## GAP43 (Neuromodulin) in Sus scrofa

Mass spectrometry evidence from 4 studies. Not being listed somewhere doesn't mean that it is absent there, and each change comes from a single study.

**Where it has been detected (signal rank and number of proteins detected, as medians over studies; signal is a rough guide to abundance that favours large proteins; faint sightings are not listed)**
* cerebral cortex	rank 100 of 4600 (1 study)
* caudate nucleus	rank 110 of 5100 (1 study)
* pancreas	rank 1700 of 6900 (1 study)
* heart left ventricle	rank 2000 of 3500 (1 study)
* anterior pituitary cells	rank 4400 of 6400 (1 study)